Protein composition of human urine from living kidney donors and transplant recipients [1-268 of 537]

Second-morning midstream urine was collected from healthy living kidney donors before donation and from their recipients 4 weeks and 1 year after transplantation. Protease inhibitors and preservative were added soon after collection, and whole urine was digested and analysed by data-independent acquisition mass spectrometry. This page combines all donors and recipients at all timepoints into one overall picture of the urinary proteome.

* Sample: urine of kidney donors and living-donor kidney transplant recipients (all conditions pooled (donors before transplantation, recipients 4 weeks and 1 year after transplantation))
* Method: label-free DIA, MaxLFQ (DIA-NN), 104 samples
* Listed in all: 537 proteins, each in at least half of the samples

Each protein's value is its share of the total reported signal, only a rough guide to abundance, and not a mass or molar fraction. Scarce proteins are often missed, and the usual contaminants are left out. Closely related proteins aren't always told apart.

ALB (Albumin): 22%; AMBP (Protein AMBP): 17%; UMOD (Uromodulin): 14%; IGHG1 (Immunoglobulin heavy constant gamma 1): 3.2%; ORM1 (Alpha-1-acid glycoprotein 1): 3%; KNG1 (Kininogen-1): 2.9%; PTGDS (Prostaglandin-H2 D-isomerase): 2.9%; RNASE1 (Ribonuclease pancreatic): 2.4%.
PGA4/PGA3/PGA5 (Pepsin A-4): 1.6%; IGHG4 (Immunoglobulin heavy constant gamma 4): 1.5%; TF (Serotransferrin): 1.4%; IGHA1 (Immunoglobulin heavy constant alpha 1): 1.1%; HPX (Hemopexin): 1%; LAMP2 (Lysosome-associated membrane glycoprotein 2): 0.86%; ITIH4 (Inter-alpha-trypsin inhibitor heavy chain H4): 0.67%; ORM2 (Alpha-1-acid glycoprotein 2): 0.63%.
IGKV3-20 (Immunoglobulin kappa variable 3-20): 0.61%; AZGP1 (Zinc-alpha-2-glycoprotein): 0.61%; PIGR (Polymeric immunoglobulin receptor): 0.56%; SERPINA1 (Alpha-1-antitrypsin): 0.56%; CD44 (CD44 antigen): 0.54%; IGKV3-7 (Probable non-functional immunoglobulin kappa variable 3-7): 0.52%; REG1A (Lithostathine-1-alpha): 0.5%; LGALS3BP (Galectin-3-binding protein): 0.46%.
AMY2A (Pancreatic alpha-amylase): 0.45%; SERPINA3 (Alpha-1-antichymotrypsin): 0.44%; HP (Haptoglobin): 0.41%; LYVE1 (Lymphatic vessel endothelial hyaluronic acid receptor 1): 0.4%; PROCR (Endothelial protein C receptor): 0.4%; IGHG2 (Immunoglobulin heavy constant gamma 2): 0.38%; RBP4 (Retinol-binding protein 4): 0.38%; IGKC (Immunoglobulin kappa constant): 0.37%.
SERPING1 (Plasma protease C1 inhibitor): 0.37%; CDH1 (Cadherin-1): 0.35%; SPP1 (Osteopontin): 0.34%; CD59 (CD59 glycoprotein): 0.33%; LMAN2 (Vesicular integral-membrane protein VIP36): 0.33%; F2 (Prothrombin): 0.32%; EFEMP1 (EGF-containing fibulin-like extracellular matrix protein 1): 0.28%; GSN (Gelsolin): 0.27%.
RNASE2 (Non-secretory ribonuclease): 0.25%; IGHM (Immunoglobulin heavy constant mu): 0.23%; CD14 (Monocyte differentiation antigen CD14): 0.23%; SERPINA5 (Plasma serine protease inhibitor): 0.23%; EGF (Pro-epidermal growth factor): 0.22%; LAMP1 (Lysosome-associated membrane glycoprotein 1): 0.22%; IGLC2/IGLC3 (Immunoglobulin lambda constant 2): 0.21%; IGKV2D-29 (Immunoglobulin kappa variable 2D-29): 0.21%.
CP (Ceruloplasmin): 0.2%; GNS (N-acetylglucosamine-6-sulfatase): 0.19%; FGA (Fibrinogen alpha chain): 0.19%; PSCA (Prostate stem cell antigen): 0.18%; COL6A1 (Collagen alpha-1(VI) chain): 0.18%; IGLL5 (Immunoglobulin lambda-like polypeptide 5): 0.17%; IGHV3-7 (Immunoglobulin heavy variable 3-7): 0.17%; APOD (Apolipoprotein D): 0.17%.
AXL (Tyrosine-protein kinase receptor UFO): 0.16%; CD55 (Complement decay-accelerating factor): 0.16%; HSPG2 (Basement membrane-specific heparan sulfate proteoglycan core protein): 0.16%; SERPINA6 (Corticosteroid-binding globulin): 0.15%; CADM4 (Cell adhesion molecule 4): 0.15%; MASP2 (Mannan-binding lectin serine protease 2): 0.15%; IGFBP7 (Insulin-like growth factor-binding protein 7): 0.15%; A1BG (Alpha-1B-glycoprotein): 0.14%.
ANPEP (Aminopeptidase N): 0.13%; CD300LG (CMRF35-like molecule 9): 0.13%; PI16 (Peptidase inhibitor 16): 0.13%; COL15A1 (Collagen alpha-1(XV) chain): 0.13%; GC (Vitamin D-binding protein): 0.13%; AMY1A (Alpha-amylase 1): 0.13%; MGAM (Maltase-glucoamylase): 0.13%; VASN (Vasorin): 0.12%.
CUBN (Cubilin): 0.11%; GAA (Lysosomal alpha-glucosidase): 0.11%; THY1 (Thy-1 membrane glycoprotein): 0.1%; IGHV3-72 (Immunoglobulin heavy variable 3-72): 0.1%; LRP2 (Low-density lipoprotein receptor-related protein 2): 0.094%; ACP3 (Prostatic acid phosphatase): 0.093%; CFB (Complement factor B): 0.093%; DNASE1 (Deoxyribonuclease-1): 0.092%.
LTF (Lactotransferrin): 0.089%; PRG2 (Bone marrow proteoglycan): 0.089%; C3 (Complement C3): 0.088%; CLU (Clusterin): 0.087%; CPQ (Carboxypeptidase Q): 0.083%; ANGPTL2 (Angiopoietin-related protein 2): 0.081%; FOLR1 (Folate receptor alpha): 0.078%; CA1 (Carbonic anhydrase 1): 0.075%.
ASAH1 (Acid ceramidase): 0.074%; MUC1 (Mucin-1): 0.072%; IGHA2 (Immunoglobulin heavy constant alpha 2): 0.072%; CTSD (Cathepsin D): 0.071%; PROZ (Vitamin K-dependent protein Z): 0.07%; IGHV6-1 (Immunoglobulin heavy variable 6-1): 0.069%; CTBS (Di-N-acetylchitobiase): 0.067%; APOH (Beta-2-glycoprotein 1): 0.064%.
MXRA8 (Matrix remodeling-associated protein 8): 0.064%; DPT (Dermatopontin): 0.064%; ACP2 (Lysosomal acid phosphatase): 0.062%; CFI (Complement factor I): 0.062%; CTSZ (Cathepsin Z): 0.061%; IGKV3D-15 (Immunoglobulin kappa variable 3D-15): 0.061%; GPRC5B (G-protein coupled receptor family C group 5 member B): 0.06%; IGHV3-23/IGHV3-30/IGHV3-30-5 (Immunoglobulin heavy variable 3-23): 0.06%.
GPRC5C (G-protein coupled receptor family C group 5 member C): 0.059%; CPN2 (Carboxypeptidase N subunit 2): 0.055%; GGT1 (Glutathione hydrolase 1 proenzyme): 0.054%; FBLN1 (Fibulin-1): 0.054%; APOA1 (Apolipoprotein A-I): 0.053%; SOD3 (Extracellular superoxide dismutase [Cu-Zn]): 0.053%; ROBO4 (Roundabout homolog 4): 0.053%; AHSG (Alpha-2-HS-glycoprotein): 0.052%.
ZG16B (Pancreatic adenocarcinoma up-regulated factor): 0.051%; FBLN5 (Fibulin-5): 0.051%; A2M (Alpha-2-macroglobulin): 0.051%; NAGLU (Alpha-N-acetylglucosaminidase): 0.05%; ACTB/ACTG1 (Actin, cytoplasmic 1): 0.049%; H2BC12/H2BC12L/H2BC5/… (Histone H2B type 1-K): 0.048%; IGKV4-1 (Immunoglobulin kappa variable 4-1): 0.048%; SERPINA7 (Thyroxine-binding globulin): 0.048%.
IGHV4-61/IGHV4-39/IGHV4-59/… (Immunoglobulin heavy variable 4-61): 0.047%; CPVL (Probable serine carboxypeptidase CPVL): 0.046%; FABP5 (Fatty acid-binding protein 5): 0.046%; SERPINC1 (Antithrombin-III): 0.046%; IGHG3 (Immunoglobulin heavy constant gamma 3): 0.045%; ATRN (Attractin): 0.044%; KLKB1 (Plasma kallikrein): 0.044%; GUSB (Beta-glucuronidase): 0.043%.
GAPDH (Glyceraldehyde-3-phosphate dehydrogenase): 0.043%; ENPEP (Glutamyl aminopeptidase): 0.043%; ANXA5 (Annexin A5): 0.042%; FN1 (Fibronectin): 0.042%; SH3BGRL3 (SH3 domain-binding glutamic acid-rich-like protein 3): 0.041%; UBB/UBC/RPS27A/… (Polyubiquitin-B): 0.041%; MYDGF (Myeloid-derived growth factor): 0.041%; DSC2 (Desmocollin-2): 0.04%.
VTN (Vitronectin): 0.039%; LDHB (L-lactate dehydrogenase B chain): 0.038%; ICOSLG (ICOS ligand): 0.036%; C1RL (Complement C1r subcomponent-like protein): 0.035%; CNTFR (Ciliary neurotrophic factor receptor subunit alpha): 0.035%; DPEP1 (Dipeptidase 1): 0.034%; PLD3 (5'-3' exonuclease PLD3): 0.033%; PLG (Plasminogen): 0.033%.
AGT (Angiotensinogen): 0.033%; PGLYRP1 (Peptidoglycan recognition protein 1): 0.033%; APOE (Apolipoprotein E): 0.033%; LRG1 (Leucine-rich alpha-2-glycoprotein): 0.032%; PVR (Poliovirus receptor): 0.032%; CPM (Carboxypeptidase M): 0.032%; C7 (Complement component C7): 0.032%; DPP4 (Dipeptidyl peptidase 4): 0.032%.
H2AZ1/H2AZ2 (Histone H2A.Z): 0.032%; NECTIN2 (Nectin-2): 0.031%; FGB (Fibrinogen beta chain): 0.031%; GLB1 (Beta-galactosidase): 0.031%; FGG (Fibrinogen gamma chain): 0.031%; CTSC (Dipeptidyl peptidase 1): 0.03%; MSN (Moesin): 0.03%; EPHB4 (Ephrin type-B receptor 4): 0.03%.
PRNP (Major prion protein): 0.03%; SIRPA (Tyrosine-protein phosphatase non-receptor type substrate 1): 0.03%; CEACAM5 (Cell adhesion molecule CEACAM5): 0.029%; ANXA1 (Annexin A1): 0.029%; AFM (Afamin): 0.029%; PGLYRP2 (N-acetylmuramoyl-L-alanine amidase): 0.029%; CFH (Complement factor H): 0.029%; PODXL (Podocalyxin): 0.028%.
NID1 (Nidogen-1): 0.028%; BTD (Biotinidase): 0.028%; HRG (Histidine-rich glycoprotein): 0.028%; CST3 (Cystatin-C): 0.028%; PAPPA2 (Pappalysin-2): 0.027%; SECTM1 (Secreted and transmembrane protein 1): 0.027%; IGSF8 (Immunoglobulin superfamily member 8): 0.027%; CSPG4 (Chondroitin sulfate proteoglycan 4): 0.026%.
EZR (Ezrin): 0.025%; ANXA2 (Annexin A2): 0.025%; ALDOB (Fructose-bisphosphate aldolase B): 0.025%; FCGR3A (Low affinity immunoglobulin gamma Fc region receptor III-A): 0.024%; CTSB (Cathepsin B): 0.024%; PRCP (Lysosomal Pro-X carboxypeptidase): 0.024%; GGH (Gamma-glutamyl hydrolase): 0.024%; CD84 (SLAM family member 5): 0.024%.
QPCT (Glutaminyl-peptide cyclotransferase): 0.023%; FBP1 (Fructose-1,6-bisphosphatase 1): 0.022%; FUCA1 (Tissue alpha-L-fucosidase): 0.022%; LPA (Apolipoprotein(a)): 0.022%; AZU1 (Azurocidin): 0.022%; SUSD2 (Sushi domain-containing protein 2): 0.022%; BHMT (Betaine--homocysteine S-methyltransferase 1): 0.022%; LYZ (Lysozyme C): 0.022%.
HMCN1 (Hemicentin-1): 0.022%; SERPINB1 (Leukocyte elastase inhibitor): 0.021%; AMY2B (Alpha-amylase 2B): 0.021%; OPCML (Opioid-binding protein/cell adhesion molecule): 0.021%; RAB14 (Ras-related protein Rab-14): 0.02%; COTL1 (Coactosin-like protein): 0.02%; SIAE (Sialate O-acetylesterase): 0.02%; IGHV5-10-1 (Immunoglobulin heavy variable 5-10-1): 0.02%.
CDH11 (Cadherin-11): 0.02%; BTN2A1/BTN2A2 (Butyrophilin subfamily 2 member A1): 0.02%; CDHR2 (Cadherin-related family member 2): 0.02%; ANXA11 (Annexin A11): 0.019%; ANTXR1 (Anthrax toxin receptor 1): 0.019%; PTPRG (Receptor-type tyrosine-protein phosphatase gamma): 0.019%; S100A8 (Protein S100-A8): 0.019%; HSPA8 (Heat shock cognate 71 kDa protein): 0.019%.
CHMP1B (Charged multivesicular body protein 1b): 0.019%; SELENBP1 (Methanethiol oxidase): 0.019%; SDCBP (Syntenin-1): 0.019%; GP6 (Platelet glycoprotein VI): 0.018%; GPX3 (Glutathione peroxidase 3): 0.018%; PKM (Pyruvate kinase PKM): 0.018%; AGRN (Agrin): 0.018%; QSOX1 (Sulfhydryl oxidase 1): 0.018%.
PDCD6IP (Programmed cell death 6-interacting protein): 0.018%; RTN4RL2 (Reticulon-4 receptor-like 2): 0.018%; EEF1A1/EEF1A1P5 (Elongation factor 1-alpha 1): 0.018%; CLN5 (Bis(monoacylglycero)phosphate synthase CLN5): 0.018%; APOA4 (Apolipoprotein A-IV): 0.018%; HBA1 (Hemoglobin subunit alpha): 0.018%; GINM1 (Glycoprotein integral membrane protein 1): 0.017%; TTR (Transthyretin): 0.017%.
IDH1 (Isocitrate dehydrogenase [NADP] cytoplasmic): 0.017%; RAB10 (Ras-related protein Rab-10): 0.017%; VCAM1 (Vascular cell adhesion protein 1): 0.017%; C4B (Complement C4-B): 0.017%; H4C1 (Histone H4): 0.017%; JAM3 (Junctional adhesion molecule C): 0.017%; CEL (Bile salt-activated lipase): 0.017%; PPIB (Peptidyl-prolyl cis-trans isomerase B): 0.017%.
PLAU (Urokinase-type plasminogen activator): 0.016%; CLMP (CXADR-like membrane protein): 0.016%; HBB (Hemoglobin subunit beta): 0.016%; EPHA7 (Ephrin type-A receptor 7): 0.015%; NEU1 (Sialidase-1): 0.015%; CHMP2A (Charged multivesicular body protein 2a): 0.015%; KRT19 (Keratin, type I cytoskeletal 19): 0.015%; CD9 (CD9 antigen): 0.014%.
BROX (BRO1 domain-containing protein BROX): 0.014%; EPHA1 (Ephrin type-A receptor 1): 0.014%; GNAS (Guanine nucleotide-binding protein G(s) subunit alpha isoforms short): 0.014%; PGK1 (Phosphoglycerate kinase 1): 0.014%; CST6 (Cystatin-M): 0.014%; GM2A (Ganglioside GM2 activator): 0.013%; PTPRS (Receptor-type tyrosine-protein phosphatase S): 0.013%; GOLM1 (Golgi membrane protein 1): 0.013%.
A2ML1 (Alpha-2-macroglobulin-like protein 1): 0.013%; IL1RAP (Interleukin-1 receptor accessory protein): 0.013%; PEBP4 (Phosphatidylethanolamine-binding protein 4): 0.013%; SIRPB1 (Signal-regulatory protein beta-1): 0.013%; C9 (Complement component C9): 0.012%; MAN1A1 (Mannosyl-oligosaccharide 1,2-alpha-mannosidase IA): 0.012%; SLC44A2 (Choline transporter-like protein 2): 0.012%; XPNPEP2 (Xaa-Pro aminopeptidase 2): 0.012%.
DDR1 (Epithelial discoidin domain-containing receptor 1): 0.012%; CILP (Cartilage intermediate layer protein 1): 0.011%; LUM (Lumican): 0.011%; MME (Neprilysin): 0.011%; ANXA4 (Annexin A4): 0.011%; CD248 (Endosialin): 0.011%; HEXA (Beta-hexosaminidase subunit alpha): 0.011%; NHLRC3 (NHL repeat-containing protein 3): 0.011%.
FABP1 (Fatty acid-binding protein, liver): 0.011%; CLEC14A (C-type lectin domain family 14 member A): 0.011%; DEFB1 (Beta-defensin 1): 0.011%; PTPRJ (Receptor-type tyrosine-protein phosphatase eta): 0.011%.

Albumin, the alpha-1-microglobulin/bikunin precursor (AMBP) and uromodulin lead the list, with uromodulin being the main protein made by the kidney's thick ascending limb. Filtered plasma proteins such as immunoglobulins, alpha-1-acid glycoprotein, transferrin and hemopexin are abundant, along with proteins shed from the kidney and urinary tract such as EGF, CD44, LAMP2 and polymeric immunoglobulin receptor, and pepsinogen, which is normally excreted in urine. Because recipient samples are included, some plasma protein signal may reflect post-transplant proteinuria rather than normal urine. Values are each protein's share of the total protein signal, not absolute amounts. The replicates include repeat samples from the same recipients at two timepoints, so they come from fewer individuals than their number suggests.